Title: Fam151b (Protein FAM151B), Mus musculus

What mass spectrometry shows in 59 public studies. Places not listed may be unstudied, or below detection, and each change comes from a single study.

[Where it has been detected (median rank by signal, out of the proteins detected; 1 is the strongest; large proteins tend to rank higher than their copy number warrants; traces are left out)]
- peritoneal macrophages | no. 2600 of 6800 (1 study)
- retina | no. 2600 of 6100 (2 studies)
- T-cell blasts | no. 2200 of 4100 (1 study)
- peripheral nerve | no. 2000 of 2900 (1 study)
- forebrain | no. 3200 of 7600 (1 study)
- midbrain | no. 2900 of 5100 (1 study)
- nucleus accumbens | no. 3100 of 5400 (1 study)
- liver | no. 4000 of 7400 (10 studies, middle half 3700 to 5000)
- lung | no. 4500 of 9100 (3 studies, 4400 to 5300)
- hippocampus | no. 4000 of 6700 (9 studies, middle half 3200 to 4500)
- astrocytes | no. 3900 of 6100 (1 study)
- microglia | no. 4200 of 7200 (2 studies, 3900 to 4600)
- cortex | no. 4100 of 6700 (1 study)
- cerebral cortex | no. 4400 of 7200 (3 studies, 4400 to 4500)
- brain | no. 4200 of 6700 (10 studies, middle half 3700 to 4500)
- MIN6 cells | no. 4700 of 8300 (1 study)
- prefrontal cortex | no. 4100 of 6200 (1 study)
- brown adipose tissue | no. 4200 of 6000 (3 studies, 3000 to 5000)
- N9 microglia | no. 4300 of 6300 (1 study)
- subcutaneous adipose tissue | no. 5100 of 8700 (1 study)
- CD8+ T cells | no. 4400 of 6500 (1 study)
- cortical astrocytes | no. 4500 of 6500 (1 study)
- gonadal adipose tissue | no. 4500 of 6400 (1 study)
- visceral adipose tissue | no. 5300 of 8700 (1 study)
- thalamus | no. 5400 of 8800 (1 study)
- spinal cord macrophages | no. 5300 of 8400 (1 study)
- embryonic fibroblasts | no. 5800 of 9000 (1 study)
- kidney | no. 7000 of 11000 (1 study)

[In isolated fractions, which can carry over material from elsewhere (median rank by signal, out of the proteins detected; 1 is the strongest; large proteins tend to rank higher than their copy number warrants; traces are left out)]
- brain, extracellular vesicles | no. 880 of 3700 (1 study)
- hippocampus, cytosol | no. 2100 of 7800 (1 study)
- cerebral cortex, cytosol | no. 2200 of 8200 (1 study)

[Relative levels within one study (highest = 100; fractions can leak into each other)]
- microglia 100, cultured microglia 19, BV-2 cells 15

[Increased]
- 4 weeks vs 1 week of age — brain of C57BL/6J mice — 2.1× (n=9)

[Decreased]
- activated vs naive — primary B cells from mouse lymph nodes — quantified only in Naive (n=3)
- TLR9 ligand added vs none, in wild-type B cells stimulated with anti-IgM and anti-CD40 — splenic CD23+ B cells from mice, purified and stimulated in vitro — 1.4× (n=4)
- TLR9 ligand added vs none, in Rock1 knockout B cells stimulated with anti-IgM and anti-CD40 — splenic CD23+ B cells from mice, purified and stimulated in vitro — 1.4× (n=4)
- anti-CD40 (40 h) vs naive — B cells purified from lymph nodes of adult C57BL/6 mice — 11× (n=3)
- anti-CD40 + IL-4 (40 h) vs naive — B cells purified from lymph nodes of adult C57BL/6 mice — quantified only in naive (n=3)
- anti-IgM (40 h) vs naive — B cells purified from lymph nodes of adult C57BL/6 mice — quantified only in naive (n=3)
- anti-IgM + anti-CD40 (40 h) vs naive — B cells purified from lymph nodes of adult C57BL/6 mice — quantified only in naive (n=3); this study has 2 more such comparisons
- Compound 27 Elovl1 inhibitor (7 days) vs vehicle — membrane fraction of bone marrow cells from INR leukemic mice co-cultured with bone marrow endothelial cells — 1.7× (n=3)
- liver-specific Lonp1 knockout vs wild type — liver of mice — 1.7× (n=3)